**Callithrix jacchus GNS N-acetylglucosamine-6-sulfatase**

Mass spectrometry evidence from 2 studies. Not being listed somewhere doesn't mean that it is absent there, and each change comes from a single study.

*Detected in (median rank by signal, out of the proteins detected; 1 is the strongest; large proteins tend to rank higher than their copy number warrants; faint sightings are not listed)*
- testicular peritubular cells; no. 790 of 2200 (1 study)
- testis; no. 1100 of 2500 (1 study)

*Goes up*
- bleomycin (25 µg/ml, 24 h, analysed after 10 days) vs DMSO vehicle, in immortalized marmoset testicular peritubular cells (iMKTPC) in culture: 1.8x (n=4)